**Homo sapiens B2R5R5 – cDNA, FLJ92583, highly similar to Homo sapiens glycogenin (GYG), mRNA**

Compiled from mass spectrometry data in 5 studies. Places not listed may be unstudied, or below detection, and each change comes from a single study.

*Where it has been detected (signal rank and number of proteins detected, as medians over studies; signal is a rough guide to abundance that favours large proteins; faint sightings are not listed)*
- gingival fibroblasts (Homo sapiens with Human alphaherpesvirus 1)	#760 of 5200 (1 study)
- coronary artery smooth muscle cells	#1100 of 3700 (2 studies, 840 to 1300)
- craniopharyngioma	#1900 of 5300 (1 study)

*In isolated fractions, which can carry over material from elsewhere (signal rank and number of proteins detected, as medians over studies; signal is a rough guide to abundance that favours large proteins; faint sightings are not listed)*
- UL3 cells, acid-soluble proteins	#66 of 340 (1 study)

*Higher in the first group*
- human gingival fibroblasts cultured in vitro | HSV-1 infection 36 h vs 0 h | 1.5x (n=3)